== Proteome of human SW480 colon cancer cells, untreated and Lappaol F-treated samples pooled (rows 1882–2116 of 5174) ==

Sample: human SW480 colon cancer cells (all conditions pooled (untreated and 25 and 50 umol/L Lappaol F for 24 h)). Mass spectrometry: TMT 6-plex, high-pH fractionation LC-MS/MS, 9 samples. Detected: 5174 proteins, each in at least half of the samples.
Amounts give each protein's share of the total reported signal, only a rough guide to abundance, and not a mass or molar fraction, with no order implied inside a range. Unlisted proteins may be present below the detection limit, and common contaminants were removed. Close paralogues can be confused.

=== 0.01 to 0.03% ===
AAAS – Aladin
ABRAXAS2 – BRISC complex subunit Abraxas 2
ACAD9 – Complex I assembly factor ACAD9, mitochondrial
ACSL1 – Long-chain-fatty-acid--CoA ligase 1
ADAM10 – Disintegrin and metalloproteinase domain-containing protein 10
ADIRF – Adipogenesis regulatory factor
AGFG1 – Arf-GAP domain and FG repeat-containing protein 1
AKAP13 – A-kinase anchor protein 13
AKAP8 – A-kinase anchor protein 8
AKR1B1 – Aldo-keto reductase family 1 member B1
AKT1 – RAC-alpha serine/threonine-protein kinase
ALCAM – CD166 antigen
ALDH4A1 – Delta-1-pyrroline-5-carboxylate dehydrogenase, mitochondrial
ANAPC1 – Anaphase-promoting complex subunit 1
ARFGAP1 – ADP-ribosylation factor GTPase-activating protein 1
ARID2 – AT-rich interactive domain-containing protein 2
ARPC1A – Actin-related protein 2/3 complex subunit 1A
ARPC5 – Actin-related protein 2/3 complex subunit 5
ATAD3B – ATPase family AAA domain-containing protein 3B
ATG9A – Autophagy-related protein 9A
ATRX – Transcriptional regulator ATRX
BLVRB – Flavin reductase (NADPH)
BRK1 – Protein BRICK1
BYSL – Bystin
CD2BP2 – CD2 antigen cytoplasmic tail-binding protein 2
CDC16 – Cell division cycle protein 16 homolog
CDK2 – Cyclin-dependent kinase 2
CGN – Cingulin
CHMP4A – Charged multivesicular body protein 4a
CIAO1 – Probable cytosolic iron-sulfur protein assembly protein CIAO1
CISD2 – CDGSH iron-sulfur domain-containing protein 2
CLPB – Mitochondrial disaggregase
CLYBL – Citramalyl-CoA lyase, mitochondrial
CMBL – Carboxymethylenebutenolidase homolog
CNPY2 – Protein canopy homolog 2
COPE – Coatomer subunit epsilon
COPG2 – Coatomer subunit gamma-2
COPS6 – COP9 signalosome complex subunit 6
COX5B – Cytochrome c oxidase subunit 5B, mitochondrial
COX6B1 – Cytochrome c oxidase subunit 6B1
COX7A2 – Cytochrome c oxidase subunit 7A2, mitochondrial
CRIP1 – Cysteine-rich protein 1
CRK – Adapter molecule crk
CTNNBL1 – Beta-catenin-like protein 1
CWC27 – Spliceosome-associated protein CWC27 homolog
DCPS – m7GpppX diphosphatase
DIP2B – Disco-interacting protein 2 homolog B
DNAJA3 – DnaJ homolog subfamily A member 3, mitochondrial
DNAJB11 – DnaJ homolog subfamily B member 11
DNAJB4 – DnaJ homolog subfamily B member 4
DPYSL5 – Dihydropyrimidinase-related protein 5
DRAP1 – Dr1-associated corepressor
EIF4E – Eukaryotic translation initiation factor 4E
ELP2 – Elongator complex protein 2
EMC1 – ER membrane protein complex subunit 1
EPN1 – Epsin-1
EXOC2 – Exocyst complex component 2
EXOC7 – Exocyst complex component 7
EXOSC7 – Exosome complex component RRP42
FBXO2 – F-box only protein 2
FDPS – Farnesyl pyrophosphate synthase
FLOT2 – Flotillin-2
FTO – Alpha-ketoglutarate-dependent dioxygenase FTO
GALK1 – Galactokinase
GAN – Gigaxonin
GATAD2B – Transcriptional repressor p66-beta
GATD3 – Glutamine amidotransferase-like class 1 domain-containing protein 3, mitochondrial
GFUS – GDP-L-fucose synthase
GLYR1 – Cytokine-like nuclear factor N-PAC
GMPR2 – GMP reductase 2
GNA11 – Guanine nucleotide-binding protein subunit alpha-11
GOLPH3 – Golgi phosphoprotein 3
GPATCH8 – G patch domain-containing protein 8
GRIPAP1 – GRIP1-associated protein 1
GTF2E1 – General transcription factor IIE subunit 1
H2AZ2/H2AZ1 – Histone H2A.V
HDAC2 – Histone deacetylase 2
HERC2 – E3 ubiquitin-protein ligase HERC2
HIBCH – 3-hydroxyisobutyryl-CoA hydrolase, mitochondrial
HM13 – Signal peptide peptidase
HMGN1 – Non-histone chromosomal protein HMG-14
HSD17B11 – Estradiol 17-beta-dehydrogenase 11
HSPBP1 – Hsp70-binding protein 1
IMPDH1 – Inosine-5'-monophosphate dehydrogenase 1
IRF2BP1 – Interferon regulatory factor 2-binding protein 1
ISOC1 – Isochorismatase domain-containing protein 1
ITGA6 – Integrin alpha-6
ITGAV – Integrin alpha-V
KIF21A – Kinesin-like protein KIF21A
KIF23 – Kinesin-like protein KIF23
L2HGDH – L-2-hydroxyglutarate dehydrogenase, mitochondrial
LARP7 – La-related protein 7
LAS1L – Ribosomal biogenesis protein LAS1L
LEO1 – RNA polymerase-associated protein LEO1
LGALS3BP – Galectin-3-binding protein
LSM14A – Protein LSM14 homolog A
LYPLA2 – Acyl-protein thioesterase 2
MBNL1 – Muscleblind-like protein 1
MFAP1 – Microfibrillar-associated protein 1
MFN2 – Mitofusin-2
MLF2 – Myeloid leukemia factor 2
MMUT – Methylmalonyl-CoA mutase, mitochondrial
MOGS – Mannosyl-oligosaccharide glucosidase
MORF4L1 – Mortality factor 4-like protein 1
MRPL13 – Large ribosomal subunit protein uL13m
MRPS34 – Small ribosomal subunit protein mS34
MSI2 – RNA-binding protein Musashi homolog 2
MT1E – Metallothionein-1E
MYO5A – Unconventional myosin-Va
NAPG – Gamma-soluble NSF attachment protein
NCBP2 – Nuclear cap-binding protein subunit 2
NCBP3 – Nuclear cap-binding protein subunit 3
NCLN – BOS complex subunit NCLN
NDUFA4 – Cytochrome c oxidase subunit NDUFA4
NDUFA8 – NADH dehydrogenase [ubiquinone] 1 alpha subcomplex subunit 8
NDUFB6 – NADH dehydrogenase [ubiquinone] 1 beta subcomplex subunit 6
NDUFS8 – NADH dehydrogenase [ubiquinone] iron-sulfur protein 8, mitochondrial
NDUFV2 – NADH dehydrogenase [ubiquinone] flavoprotein 2, mitochondrial
NELFA – Negative elongation factor A
NELFCD – Negative elongation factor C/D
NF2 – Merlin
NFKB2 – Nuclear factor NF-kappa-B p100 subunit
NGDN – Neuroguidin
NOC3L – Nucleolar complex protein 3 homolog
NPC1 – NPC intracellular cholesterol transporter 1
NRBP1 – Nuclear receptor-binding protein
NUDCD2 – NudC domain-containing protein 2
NUP58 – Nucleoporin p58/p45
OCIAD2 – OCIA domain-containing protein 2
P3H1 – Prolyl 3-hydroxylase 1
PALS2 – Protein PALS2
PAPOLG – Poly(A) polymerase gamma
PAXX – Protein PAXX
PBRM1 – Protein polybromo-1
PCYOX1 – Prenylcysteine oxidase 1
PCYT1A – Choline-phosphate cytidylyltransferase A
PCYT2 – Ethanolamine-phosphate cytidylyltransferase
PDIA5 – Protein disulfide-isomerase A5
PDPR – Pyruvate dehydrogenase phosphatase regulatory subunit, mitochondrial
PDXK – Pyridoxal kinase
PELO – Protein pelota homolog
PEX14 – Peroxisomal membrane protein PEX14
PLCG1 – 1-phosphatidylinositol 4,5-bisphosphate phosphodiesterase gamma-1
PLOD3 – Multifunctional procollagen lysine hydroxylase and glycosyltransferase LH3
POLR1C – DNA-directed RNA polymerases I and III subunit RPAC1
PPAN – Suppressor of SWI4 1 homolog
PPP1R7 – Protein phosphatase 1 regulatory subunit 7
PPP4R2 – Serine/threonine-protein phosphatase 4 regulatory subunit 2
PRDX4 – Peroxiredoxin-4
PRKAG1 – 5'-AMP-activated protein kinase subunit gamma-1
PRKAR2A – cAMP-dependent protein kinase type II-alpha regulatory subunit
PRKCI – Protein kinase C iota type
PSMA2 – Proteasome subunit alpha type-2
PSMB2 – Proteasome subunit beta type-2
PTGFRN – Prostaglandin F2 receptor negative regulator
PTRH2 – Peptidyl-tRNA hydrolase 2, mitochondrial
PUM3 – Pumilio homolog 3
PYM1 – Partner of Y14 and mago
QSOX2 – Sulfhydryl oxidase 2
RAB11A/RAB11B – Ras-related protein Rab-11A
RAB12 – Ras-related protein Rab-12
RAB3GAP1 – Rab3 GTPase-activating protein catalytic subunit
RAB5A – Ras-related protein Rab-5A
RABGGTA – Geranylgeranyl transferase type-2 subunit alpha
RAD21 – Double-strand-break repair protein rad21 homolog
RAD50 – DNA repair protein RAD50
RBM12B – RNA-binding protein 12B
RBM19 – Probable RNA-binding protein 19
RBM27 – RNA-binding protein 27
RBM8A – RNA-binding protein 8A
RCN2 – Reticulocalbin-2
RCOR1 – REST corepressor 1
REPS1 – RalBP1-associated Eps domain-containing protein 1
RFC3 – Replication factor C subunit 3
RNGTT – mRNA-capping enzyme
RPIA – Ribose-5-phosphate isomerase
RPL22 – Large ribosomal subunit protein eL22
RPL37A – Large ribosomal subunit protein eL43
RPS21 – Small ribosomal subunit protein eS21
RSU1 – Ras suppressor protein 1
RUFY1 – RUN and FYVE domain-containing protein 1
S100A13 – Protein S100-A13
S100A4 – Protein S100-A4
SACS – Sacsin
SCAF11 – Protein SCAF11
SEC61A1/SEC61A2 – Protein transport protein Sec61 subunit alpha isoform 1
SF3A2 – Splicing factor 3A subunit 2
SH3KBP1 – SH3 domain-containing kinase-binding protein 1
SIN3A – Paired amphipathic helix protein Sin3a
SLC16A3 – Monocarboxylate transporter 4
SLC25A11 – Mitochondrial 2-oxoglutarate/malate carrier protein
SLC25A13 – Electrogenic aspartate/glutamate antiporter SLC25A13, mitochondrial
SNX9 – Sorting nexin-9
SPTLC2 – Serine palmitoyltransferase 2
SRSF10 – Serine/arginine-rich splicing factor 10
SRSF2 – Serine/arginine-rich splicing factor 2
SRSF5 – Serine/arginine-rich splicing factor 5
ST14 – Suppressor of tumorigenicity 14 protein
STAM – Signal transducing adapter molecule 1
STEEP1 – STING ER exit protein
STK10 – Serine/threonine-protein kinase 10
STK39 – STE20/SPS1-related proline-alanine-rich protein kinase
STX18 – Syntaxin-18
SUGP2 – SURP and G-patch domain-containing protein 2
SUZ12 – Polycomb protein SUZ12
TATDN1 – Deoxyribonuclease TATDN1
TBCE – Tubulin-specific chaperone E
TFB2M – Dimethyladenosine transferase 2, mitochondrial
THOC3 – THO complex subunit 3
THUMPD3 – tRNA (guanine(6)-N(2))-methyltransferase THUMP3
TM9SF4 – Transmembrane 9 superfamily member 4
TNRC6B – Trinucleotide repeat-containing gene 6B protein
TRMT112 – Multifunctional methyltransferase subunit TRM112-like protein
TRMT2A – tRNA (uracil-5-)-methyltransferase homolog A
UBXN1 – UBX domain-containing protein 1
UCHL3 – Ubiquitin carboxyl-terminal hydrolase isozyme L3
UPF2 – Regulator of nonsense transcripts 2
USP47 – Ubiquitin carboxyl-terminal hydrolase 47
VAMP3/VAMP2 – Vesicle-associated membrane protein 3
VPS13C – Intermembrane lipid transfer protein VPS13C
VPS29 – Vacuolar protein sorting-associated protein 29
VPS36 – Vacuolar protein-sorting-associated protein 36
VPS4A – Vacuolar protein sorting-associated protein 4A
WDR11 – WD repeat-containing protein 11
WDR46 – WD repeat-containing protein 46
WDR70 – WD repeat-containing protein 70
XPC – DNA repair protein complementing XP-C cells
XPOT – Exportin-T
YARS2 – Tyrosine--tRNA ligase, mitochondrial
YBX1 – Y-box-binding protein 1
ZC3H11A – Zinc finger CCCH domain-containing protein 11A
ZCCHC8 – Zinc finger CCHC domain-containing protein 8
ZMYM3 – Zinc finger MYM-type protein 3
ZNF185 – Zinc finger protein 185
ZW10 – Centromere/kinetochore protein zw10 homolog